Title: LOC106565822 (Inter-alpha-trypsin inhibitor heavy chain H3-like isoform X1) in Salmo salar

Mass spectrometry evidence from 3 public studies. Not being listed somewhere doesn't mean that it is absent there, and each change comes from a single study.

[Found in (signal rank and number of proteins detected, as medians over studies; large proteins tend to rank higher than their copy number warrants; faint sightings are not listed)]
• blood plasma  rank 49 of 370 (1 study)
• blood serum  rank 68 of 440 (1 study)
• pituitary gland  rank 2000 of 9400 (1 study)
• medulla oblongata  rank 5000 of 9100 (1 study)
• cerebellum  rank 5700 of 9300 (1 study)
• telencephalon  rank 6100 of 9700 (1 study)
• optic tectum  rank 6000 of 9400 (1 study)